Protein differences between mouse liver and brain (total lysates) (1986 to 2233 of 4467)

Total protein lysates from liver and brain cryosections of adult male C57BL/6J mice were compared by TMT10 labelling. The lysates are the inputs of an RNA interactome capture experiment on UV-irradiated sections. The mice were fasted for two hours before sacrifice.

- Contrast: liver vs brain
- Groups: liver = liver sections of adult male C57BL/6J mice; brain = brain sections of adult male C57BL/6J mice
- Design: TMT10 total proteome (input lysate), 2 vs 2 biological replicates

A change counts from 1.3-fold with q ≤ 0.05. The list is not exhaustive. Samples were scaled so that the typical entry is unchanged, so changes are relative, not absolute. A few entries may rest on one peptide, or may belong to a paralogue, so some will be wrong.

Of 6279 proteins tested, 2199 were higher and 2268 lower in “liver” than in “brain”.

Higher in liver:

| gene | protein name | factor | same direction in | q |
| --- | --- | --- | --- | --- |
| F6SVV1 | Protein Gm9493 | 2.7x | 2/2 | 3e-05 |
| Slain2 | SLAIN motif-containing protein 2 | 2.7x | 2/2 | 8e-05 |
| Katna1 | Katanin p60 ATPase-containing subunit A1 | 2.7x | 2/2 | 0.0001 |
| Sult1a1 | Sulfotransferase | 2.7x | 2/2 | 0.002 |
| Dpp7 | Dipeptidyl peptidase 2 | 2.7x | 2/2 | 2e-05 |
| Eprs1 | Bifunctional glutamate/proline--tRNA ligase | 2.7x | 2/2 | 3e-05 |
| C5 | Complement C5 | 2.7x | 2/2 | 4e-05 |
| Prrc1 | Protein PRRC1 | 2.7x | 2/2 | 5e-05 |
| C1qtnf3 | Complement C1q tumor necrosis factor-related protein 3 | 2.7x | 2/2 | 0.003 |
| Slc25a10 | Mitochondrial dicarboxylate carrier | 2.7x | 2/2 | 6e-05 |
| Col1a2 | Collagen alpha-2(I) chain | 2.7x | 2/2 | 0.0003 |
| Tpk1 | Thiamine pyrophosphokinase 1 | 2.7x | 2/2 | 0.003 |
| Krt19 | Keratin, type I cytoskeletal 19 | 2.7x | 2/2 | 0.0002 |
| Ppan | Suppressor of SWI4 1 homolog | 2.7x | 2/2 | 0.0004 |
| Atp13a3 | Polyamine-transporting ATPase 13A3 | 2.7x | 2/2 | 0.02 |
| Mpst | 3-mercaptopyruvate sulfurtransferase | 2.7x | 2/2 | 3e-05 |
| Adh4 | All-trans-retinol dehydrogenase [NAD(+)] ADH4 | 2.7x | 2/2 | 0.0008 |
| Zfp512b | Protein Zfp512b | 2.7x | 2/2 | 0.001 |
| Snx7 | Sorting nexin-7 | 2.7x | 2/2 | 0.0002 |
| Niban1 | Protein Niban 1 | 2.7x | 2/2 | 6e-05 |
| Eif3k | Eukaryotic translation initiation factor 3 subunit K | 2.7x | 2/2 | 7e-05 |
| Ugt3a1 | UDP-glucuronosyltransferase 3A1 | 2.7x | 2/2 | 4e-05 |
| Rplp0 | Large ribosomal subunit protein uL10 | 2.7x | 2/2 | 3e-05 |
| Sema4g | Semaphorin-4G | 2.7x | 2/2 | 0.001 |
| Vps39 | Vam6/Vps39-like protein | 2.7x | 2/2 | 0.0003 |
| Acadvl | Very long-chain specific acyl-CoA dehydrogenase, mitochondrial | 2.7x | 2/2 | 0.0008 |
| Ighv1-31 | Protein Ighv1-31 | 2.7x | 2/2 | 0.002 |
| Eef2 | Elongation factor 2 | 2.7x | 2/2 | 3e-05 |
| Slc22a18 | Solute carrier family 22 member 18 | 2.7x | 2/2 | 8e-05 |
| Ciao2a | Cytosolic iron-sulfur assembly component 2A | 2.7x | 2/2 | 0.003 |
| Cp | Ceruloplasmin | 2.6x | 2/2 | 0.0001 |
| H2-Q10 | H-2 class I histocompatibility antigen, Q10 alpha chain | 2.6x | 2/2 | 0.0007 |
| Ttr | Transthyretin | 2.6x | 2/2 | 0.0005 |
| Ftsj3 | pre-rRNA 2'-O-ribose RNA methyltransferase FTSJ3 | 2.6x | 2/2 | 0.0003 |
| Prcp | Lysosomal Pro-X carboxypeptidase | 2.6x | 2/2 | 4e-05 |
| Pter | N-acetyltaurine hydrolase | 2.6x | 2/2 | 5e-05 |
| Gigyf2 | PERQ amino acid-rich with GYF domain-containing protein 2 | 2.6x | 2/2 | 0.0001 |
| Kank2 | KN motif and ankyrin repeat domain-containing protein 2 | 2.6x | 2/2 | 3e-05 |
| Mphosph10 | U3 small nucleolar ribonucleoprotein protein MPP10 | 2.6x | 2/2 | 0.006 |
| Alas1 | 5-aminolevulinate synthase | 2.6x | 2/2 | 0.001 |
| Hmgcs1 | Hydroxymethylglutaryl-CoA synthase, cytoplasmic | 2.6x | 2/2 | 6e-05 |
| Nectin2 | Nectin-2 | 2.6x | 2/2 | 0.0003 |
| Gcc1 | GRIP and coiled-coil domain-containing protein 1 | 2.6x | 2/2 | 0.005 |
| Pwp2 | Periodic tryptophan protein 2 homolog | 2.6x | 2/2 | 0.001 |
| Sec13 | Protein SEC13 homolog | 2.6x | 2/2 | 0.0004 |
| Pld4 | 5'-3' exonuclease PLD4 | 2.6x | 2/2 | 0.0002 |
| Clcc1 | Chloride channel CLIC-like 1, isoform CRA_a | 2.6x | 2/2 | 3e-05 |
| Arcn1 | Coatomer subunit delta | 2.6x | 2/2 | 3e-05 |
| Svil | Supervillin | 2.6x | 2/2 | 4e-05 |
| Abca1 | Phospholipid-transporting ATPase ABCA1 | 2.6x | 2/2 | 8e-05 |
| Echs1 | Enoyl-CoA hydratase, mitochondrial | 2.6x | 2/2 | 0.0003 |
| Stk38 | Serine/threonine-protein kinase 38 | 2.6x | 2/2 | 0.0002 |
| Cxadr | Coxsackievirus and adenovirus receptor homolog | 2.6x | 2/2 | 0.0001 |
| Bgn | Biglycan | 2.6x | 2/2 | 0.0001 |
| Aga | Aspartylglucosaminidase | 2.6x | 2/2 | 0.001 |
| C1s1 | Protein C1s1 | 2.6x | 2/2 | 0.001 |
| Ide | Insulin-degrading enzyme | 2.6x | 2/2 | 3e-05 |
| Gpr182 | Adrenomedullin receptor | 2.6x | 2/2 | 0.007 |
| Tbcel | Tubulin-specific chaperone cofactor E-like protein | 2.6x | 2/2 | 0.0001 |
| Acaa1a | 3-ketoacyl-CoA thiolase A, peroxisomal | 2.6x | 2/2 | 9e-05 |
| Ldah | Lipid droplet-associated hydrolase | 2.6x | 2/2 | 0.0002 |
| Stt3b | Dolichyl-diphosphooligosaccharide--protein glycosyltransferase subunit STT3B | 2.6x | 2/2 | 4e-05 |
| Ebp | 3-beta-hydroxysteroid-Delta(8),Delta(7)-isomerase | 2.6x | 2/2 | 4e-05 |
| Col6a5 | Collagen alpha-5(VI) chain | 2.6x | 2/2 | 0.004 |
| Ighv6-3 | Protein Ighv6-3 | 2.6x | 2/2 | 0.004 |
| Rps3 | Small ribosomal subunit protein uS3 | 2.6x | 2/2 | 5e-05 |
| Trap1 | Heat shock protein 75 kDa, mitochondrial | 2.6x | 2/2 | 7e-05 |
| Ahsg | Alpha-2-HS-glycoprotein | 2.6x | 2/2 | 0.0004 |
| Drg1 | Developmentally-regulated GTP-binding protein 1 | 2.6x | 2/2 | 4e-05 |
| Whsc1l1 | Histone-lysine N-methyltransferase NSD3 | 2.6x | 2/2 | 0.002 |
| Mmaa | Methylmalonic aciduria type A homolog, mitochondrial | 2.6x | 2/2 | 9e-05 |
| Stat3 | Signal transducer and activator of transcription 3 | 2.6x | 2/2 | 3e-05 |
| Stat2 | Signal transducer and activator of transcription | 2.6x | 2/2 | 7e-05 |
| Pex1 | Peroxisomal ATPase PEX1 | 2.6x | 2/2 | 7e-05 |
| Serpina1d | Alpha-1-antitrypsin 1-4 | 2.6x | 2/2 | 0.0002 |
| Glo1 | Lactoylglutathione lyase | 2.5x | 2/2 | 0.0005 |
| Eci1 | Enoyl-CoA delta isomerase 1, mitochondrial | 2.5x | 2/2 | 3e-05 |
| Nudt12 | NAD-capped RNA hydrolase NUDT12 | 2.5x | 2/2 | 0.0003 |
| Irak4 | Interleukin-1 receptor-associated kinase 4 | 2.5x | 2/2 | 0.001 |
| Tmed10 | Transmembrane emp24 domain-containing protein 10 | 2.5x | 2/2 | 6e-05 |
| Sppl2a | Signal peptide peptidase-like 2A | 2.5x | 2/2 | 0.004 |
| Cybb | Cytochrome b-245 heavy chain | 2.5x | 2/2 | 0.0002 |
| Galk1 | Galactokinase | 2.5x | 2/2 | 5e-05 |
| Sidt2 | SID1 transmembrane family member 2 | 2.5x | 2/2 | 0.003 |
| Rce1 | CAAX prenyl protease 2 | 2.5x | 2/2 | 0.02 |
| Ostf1 | Osteoclast-stimulating factor 1 | 2.5x | 2/2 | 0.02 |
| Rps11 | Small ribosomal subunit protein uS17 | 2.5x | 2/2 | 0.0001 |
| Ints8 | Integrator complex subunit 8 | 2.5x | 2/2 | 0.0003 |
| Amt | Aminomethyltransferase | 2.5x | 2/2 | 0.0002 |
| Nop58 | Nucleolar protein 58 | 2.5x | 2/2 | 0.0002 |
| Acaca | Acetyl-CoA carboxylase 1 | 2.5x | 2/2 | 0.0001 |
| Apol7a | Apolipoprotein L 7a | 2.5x | 2/2 | 0.001 |
| Bet1 | BET1 homolog | 2.5x | 2/2 | 0.002 |
| Aldh6a1 | Methylmalonate-semialdehyde/malonate-semialdehyde dehydrogenase [acylating], mitochondrial | 2.5x | 2/2 | 0.0004 |
| Apoa1 | Apolipoprotein A-I | 2.5x | 2/2 | 8e-05 |
| Klhl25 | Kelch-like protein 25 | 2.5x | 2/2 | 0.003 |
| Copb2 | Coatomer subunit beta' | 2.5x | 2/2 | 3e-05 |
| Tmem33 | Transmembrane protein 33 | 2.5x | 2/2 | 0.0001 |
| Palld | Palladin | 2.5x | 2/2 | 0.0001 |
| Prkcsh | Glucosidase 2 subunit beta | 2.5x | 2/2 | 3e-05 |
| Pttg1ip | Pituitary tumor-transforming gene 1 protein-interacting protein | 2.5x | 2/2 | 0.0001 |
| Aldh9a1 | 4-trimethylaminobutyraldehyde dehydrogenase | 2.5x | 2/2 | 7e-05 |
| Ghr | Growth hormone receptor | 2.5x | 2/2 | 0.0009 |
| Eif2b2 | Translation initiation factor eIF2B subunit beta | 2.5x | 2/2 | 9e-05 |
| Mybbp1a | MYB binding protein (P160) 1a, isoform CRA_b | 2.5x | 2/2 | 0.0007 |
| Tlr3 | Toll-like receptor 3 | 2.5x | 2/2 | 0.006 |
| Dhx58 | ATP-dependent RNA helicase DHX58 | 2.5x | 2/2 | 0.003 |
| Isoc2a | Isochorismatase domain-containing protein 2A | 2.5x | 2/2 | 0.0004 |
| Cnpy2 | Protein canopy homolog 2 | 2.5x | 2/2 | 5e-05 |
| Cpb2 | Carboxypeptidase B2 | 2.5x | 2/2 | 0.0006 |
| Psme4 | Proteasome activator complex subunit 4 | 2.5x | 2/2 | 5e-05 |
| Ppa1 | Inorganic pyrophosphatase | 2.5x | 2/2 | 6e-05 |
| Fam98a | Protein FAM98A | 2.5x | 2/2 | 0.008 |
| Mdm1 | Mdm1 protein | 2.5x | 2/2 | 0.001 |
| Bag3 | BAG family molecular chaperone regulator 3 | 2.5x | 2/2 | 0.0002 |
| Eef1b | Elongation factor 1-beta | 2.5x | 2/2 | 0.0001 |
| Kif1c | Kinesin-like protein KIF1C | 2.5x | 2/2 | 0.0002 |
| Hgsnat | Heparan-alpha-glucosaminide N-acetyltransferase | 2.5x | 2/2 | 0.0007 |
| Zfp383 | Protein Zfp383 | 2.5x | 2/2 | 0.003 |
| Rpl17 | Large ribosomal subunit protein uL22 | 2.5x | 2/2 | 6e-05 |
| Ubxn4 | UBX domain containing 2, isoform CRA_a | 2.5x | 2/2 | 4e-05 |
| Ighv3-5 | Protein Ighv3-5 | 2.5x | 2/2 | 0.02 |
| Phkg2 | Phosphorylase b kinase gamma catalytic chain, liver/testis isoform | 2.5x | 2/2 | 0.0002 |
| Akr1a1 | Alcohol dehydrogenase | 2.5x | 2/2 | 0.0002 |

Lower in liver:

| gene | protein name | factor | same direction in | q |
| --- | --- | --- | --- | --- |
| Elavl2 | ELAV-like protein | 3.2x | 2/2 | 6e-05 |
| Reep2 | Receptor expression-enhancing protein 2 | 3.2x | 2/2 | 0.0004 |
| Arhgap21 | Rho GTPase-activating protein 21 | 3.2x | 2/2 | 2e-05 |
| Cacna1b | Voltage-dependent N-type calcium channel subunit alpha-1B | 3.2x | 2/2 | 0.0005 |
| Actn3 | Alpha-actinin-3 | 3.2x | 2/2 | 0.0002 |
| Atp6v1h | V-type proton ATPase subunit H | 3.2x | 2/2 | 3e-05 |
| Slc4a7 | Anion exchange protein | 3.2x | 2/2 | 0.02 |
| Micu3 | Calcium uptake protein 3, mitochondrial | 3.2x | 2/2 | 5e-05 |
| Tubal3 | Tubulin alpha chain-like 3 | 3.2x | 2/2 | 4e-05 |
| Map2k7 | Dual specificity mitogen-activated protein kinase kinase 7 | 3.2x | 2/2 | 0.001 |
| Clip2 | CAP-Gly domain-containing linker protein 2 | 3.2x | 2/2 | 5e-05 |
| Pitpna | Phosphatidylinositol transfer protein alpha isoform | 3.2x | 2/2 | 2e-05 |
| Aktip | AKT-interacting protein | 3.2x | 2/2 | 0.0001 |
| Ppp2r2a | Serine/threonine-protein phosphatase 2A 55 kDa regulatory subunit B | 3.2x | 2/2 | 0.0001 |
| Cpm | Carboxypeptidase M | 3.2x | 2/2 | 3e-05 |
| Cntnap1 | Contactin-associated protein 1 | 3.2x | 2/2 | 8e-05 |
| Avl9 | Late secretory pathway protein AVL9 homolog | 3.2x | 2/2 | 2e-05 |
| Plxdc1 | Plexin domain-containing protein 1 | 3.2x | 2/2 | 0.002 |
| Ppp4r4 | Serine/threonine-protein phosphatase 4 regulatory subunit 4 | 3.2x | 2/2 | 7e-05 |
| Sult4a1 | Sulfotransferase 4A1 | 3.2x | 2/2 | 0.002 |
| Lrfn1 | Leucine-rich repeat and fibronectin type III domain-containing protein 1 | 3.2x | 2/2 | 0.0001 |
| Ca4 | Carbonic anhydrase 4 | 3.2x | 2/2 | 5e-05 |
| Sept1 | Septin-1 | 3.2x | 2/2 | 0.0006 |
| Slc4a3 | Anion exchange protein 3 | 3.2x | 2/2 | 3e-05 |
| Snx25 | Sorting nexin-25 | 3.2x | 2/2 | 0.0005 |
| Slc27a3 | Long-chain fatty acid transport protein 3 | 3.1x | 2/2 | 0.003 |
| Syne1 | Nesprin-1 | 3.1x | 2/2 | 2e-05 |
| Rab11fip5 | Rab11 family-interacting protein 5 | 3.1x | 2/2 | 4e-05 |
| Gramd1b | GRAM domain-containing protein 1B | 3.1x | 2/2 | 0.0001 |
| Kcnc3 | Voltage-gated potassium channel KCNC3 | 3.1x | 2/2 | 0.0002 |
| Csn2 | Beta-casein | 3.1x | 2/2 | 6e-05 |
| Pitpnm3 | Membrane-associated phosphatidylinositol transfer protein 3 | 3.1x | 2/2 | 0.0003 |
| Acyp2 | Acylphosphatase-2 | 3.1x | 2/2 | 0.0001 |
| Slc27a1 | Long-chain fatty acid transport protein 1 | 3.1x | 2/2 | 0.0001 |
| Strn | Striatin | 3.1x | 2/2 | 2e-05 |
| Ptpre | Receptor-type tyrosine-protein phosphatase epsilon | 3.1x | 2/2 | 0.0006 |
| Endod1 | Endonuclease domain-containing 1 protein | 3.1x | 2/2 | 6e-05 |
| Otub1 | Ubiquitin thioesterase OTUB1 | 3.1x | 2/2 | 0.0002 |
| Eml2 | Echinoderm microtubule-associated protein-like 2 | 3.1x | 2/2 | 2e-05 |
| Aifm3 | Apoptosis-inducing factor 3 | 3.1x | 2/2 | 6e-05 |
| Apc | Adenomatosis polyposis coli | 3.1x | 2/2 | 0.0002 |
| Snap47 | Synaptosomal-associated protein 47 | 3.1x | 2/2 | 4e-05 |
| Gucy1a2 | Protein Gucy1a2 | 3.1x | 2/2 | 2e-05 |
| Rps6ka5 | Ribosomal protein S6 kinase alpha-5 | 3.1x | 2/2 | 0.0002 |
| Syt6 | Synaptotagmin-6 | 3.1x | 2/2 | 0.0005 |
| Tph2 | Tryptophan 5-hydroxylase 2 | 3.1x | 2/2 | 0.0008 |
| Vangl2 | Vang-like 2 (Van gogh, Drosophila), isoform CRA_b | 3.1x | 2/2 | 0.002 |
| Hras | GTPase HRas | 3.1x | 2/2 | 2e-05 |
| Dmwd | Dystrophia myotonica WD repeat-containing protein | 3.1x | 2/2 | 0.0001 |
| D630045J12Rik | Protein D630045J12Rik | 3.1x | 2/2 | 0.0002 |
| Kif3a | Kinesin-like protein | 3.1x | 2/2 | 2e-05 |
| B4YDY0 | Small conductance calcium-activated potassium channel protein 2 | 3.1x | 2/2 | 0.0003 |
| Abhd12 | Lysophosphatidylserine lipase ABHD12 | 3.1x | 2/2 | 2e-05 |
| Eri3 | ERI1 exoribonuclease 3 | 3.1x | 2/2 | 0.001 |
| Gucy1b1 | Guanylate cyclase soluble subunit beta-1 | 3.1x | 2/2 | 4e-05 |
| Cotl1 | Coactosin-like protein | 3x | 2/2 | 3e-05 |
| Grid1 | Glutamate receptor ionotropic, delta-1 | 3x | 2/2 | 0.0002 |
| Rftn2 | Raftlin-2 | 3x | 2/2 | 2e-05 |
| Mtr | Methionine synthase | 3x | 2/2 | 0.002 |
| Arl3 | ADP-ribosylation factor-like protein 3 | 3x | 2/2 | 7e-05 |
| Dock3 | Dedicator of cytokinesis protein 3 | 3x | 2/2 | 3e-05 |
| Actr1b | Beta-centractin | 3x | 2/2 | 2e-05 |
| Phactr1 | Phosphatase and actin regulator 1 | 3x | 2/2 | 6e-05 |
| Cnksr2 | Connector enhancer of kinase suppressor of ras 2 | 3x | 2/2 | 3e-05 |
| Armc6 | Armadillo repeat-containing protein 6 | 3x | 2/2 | 3e-05 |
| Gnai2 | Guanine nucleotide-binding protein G(i) subunit alpha-2 | 3x | 2/2 | 3e-05 |
| Gmds | GDP-mannose 4,6 dehydratase | 3x | 2/2 | 3e-05 |
| Atp6ap1 | ATPase, H+ transporting, lysosomal accessory protein | 3x | 2/2 | 3e-05 |
| Acyp1 | Acylphosphatase | 3x | 2/2 | 0.0007 |
| Eci3 | Enoyl-CoA delta isomerase 3, peroxisomal | 3x | 2/2 | 0.003 |
| Fnbp1 | Formin-binding protein 1 | 3x | 2/2 | 5e-05 |
| Tmcc3 | Transmembrane and coiled-coil domain protein 3 | 3x | 2/2 | 0.0001 |
| Grid2ip | Delphilin | 3x | 2/2 | 0.002 |
| Pla2g4c | Cytosolic phospholipase A2 gamma | 3x | 2/2 | 0.001 |
| Mink1 | Misshapen-like kinase 1 | 3x | 2/2 | 3e-05 |
| Slc30a9 | Proton-coupled zinc antiporter SLC30A9, mitochondrial | 3x | 2/2 | 6e-05 |
| Ap2s1 | AP-2 complex subunit sigma | 3x | 2/2 | 2e-05 |
| Neo1 | Neogenin | 3x | 2/2 | 2e-05 |
| Rogdi | Protein rogdi homolog | 3x | 2/2 | 0.0005 |
| Sik3 | Serine/threonine-protein kinase SIK3 | 3x | 2/2 | 5e-05 |
| Lrrc57 | Leucine-rich repeat-containing protein 57 | 3x | 2/2 | 7e-05 |
| Atp12a | Potassium-transporting ATPase alpha chain 2 | 3x | 2/2 | 7e-05 |
| Sipa1l1 | Signal-induced proliferation-associated 1-like protein 1 | 3x | 2/2 | 8e-05 |
| Hpcal1 | Hippocalcin-like protein 1 | 3x | 2/2 | 0.0001 |
| Rabl6 | Rab-like protein 6 | 3x | 2/2 | 0.0001 |
| Bltp1 | Bridge-like lipid transfer protein family member 1 | 3x | 2/2 | 0.0001 |
| Dlgap3 | Disks large-associated protein 3 | 3x | 2/2 | 4e-05 |
| Slc9a6 | Sodium/hydrogen exchanger 6 | 3x | 2/2 | 7e-05 |
| Pithd1 | PITH domain-containing protein 1 | 3x | 2/2 | 0.0001 |
| Rapgef4 | Rap guanine nucleotide exchange factor 4 | 3x | 2/2 | 2e-05 |
| Mical3 | [F-actin]-monooxygenase MICAL3 | 2.9x | 2/2 | 2e-05 |
| Vdac1 | Non-selective voltage-gated ion channel VDAC1 | 2.9x | 2/2 | 2e-05 |
| Erbb4 | Receptor tyrosine-protein kinase erbB-4 | 2.9x | 2/2 | 0.0007 |
| Slc25a46 | Mitochondrial outer membrane protein SLC25A46 | 2.9x | 2/2 | 5e-05 |
| Trappc9 | Trafficking protein particle complex subunit 9 | 2.9x | 2/2 | 3e-05 |
| Itm2c | Integral membrane protein 2C | 2.9x | 2/2 | 0.0002 |
| Ncoa7 | Nuclear receptor coactivator 7 | 2.9x | 2/2 | 0.001 |
| Lama2 | Laminin subunit alpha-2 | 2.9x | 2/2 | 4e-05 |
| Sec14l1 | SEC14-like protein 1 | 2.9x | 2/2 | 0.0005 |
| Cltc | Clathrin heavy chain | 2.9x | 2/2 | 2e-05 |
| Chrm3 | Muscarinic acetylcholine receptor | 2.9x | 2/2 | 0.002 |
| Fus | RNA-binding protein FUS | 2.9x | 2/2 | 0.0002 |
| Tia1 | Nucleolysin TIA-1 | 2.9x | 2/2 | 0.0003 |
| Dctn2 | Dynactin 2 | 2.9x | 2/2 | 4e-05 |
| Csnk1g3 | Casein kinase I isoform gamma-3 | 2.9x | 2/2 | 0.0008 |
| Dync1h1 | Cytoplasmic dynein 1 heavy chain 1 | 2.9x | 2/2 | 3e-05 |
| Cntnap4 | Contactin-associated protein-like 4 | 2.9x | 2/2 | 0.0001 |
| Mctp1 | Multiple C2 and transmembrane domain-containing protein 1 | 2.9x | 2/2 | 0.001 |
| Necap1 | Adaptin ear-binding coat-associated protein 1 | 2.9x | 2/2 | 2e-05 |
| Ccdc88a | Girdin | 2.9x | 2/2 | 2e-05 |
| Cc2d1a | Coiled-coil and C2 domain-containing protein 1A | 2.9x | 2/2 | 0.0003 |
| Wdr44 | WD repeat-containing protein 44 | 2.9x | 2/2 | 2e-05 |
| Arhgef7 | Rho guanine nucleotide exchange factor 7 | 2.9x | 2/2 | 3e-05 |
| Sestd1 | SEC14 domain and spectrin repeat-containing protein 1 | 2.9x | 2/2 | 6e-05 |
| Diras1 | GTP-binding protein Di-Ras1 | 2.9x | 2/2 | 3e-05 |
| Plxnc1 | Plexin-C1 | 2.9x | 2/2 | 0.0001 |
| Pcdh7 | Protein Pcdh7 | 2.9x | 2/2 | 0.0001 |
| Rab8b | Ras-related protein Rab-8B | 2.9x | 2/2 | 3e-05 |
| Exoc6b | Exocyst complex component 6B | 2.9x | 2/2 | 4e-05 |
| Gde1 | Glycerophosphodiester phosphodiesterase 1 | 2.9x | 2/2 | 2e-05 |
| Llgl1 | Lethal(2) giant larvae protein homolog 1 | 2.9x | 2/2 | 3e-05 |
| Dctn6 | Dynactin 6, isoform CRA_b | 2.9x | 2/2 | 6e-05 |
| Klhl22 | Kelch-like protein 22 | 2.9x | 2/2 | 0.002 |
| Castor2 | Cytosolic arginine sensor for mTORC1 subunit 2 | 2.9x | 2/2 | 0.02 |